# Triticum aestivum A0A3B6DPL3, Peroxidase

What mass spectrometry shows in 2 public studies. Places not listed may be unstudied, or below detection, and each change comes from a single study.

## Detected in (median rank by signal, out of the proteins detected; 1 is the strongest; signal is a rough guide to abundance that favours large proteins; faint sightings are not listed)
leaf: no. 1200 of 4100 (1 study)
root: no. 4100 of 6100 (1 study)

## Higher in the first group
drought (20% PEG-6000, 8 days) vs control [leaves of hydroponically grown wheat seedlings (cultivar Leningradskaya 6)]: 1.8-fold (n=3)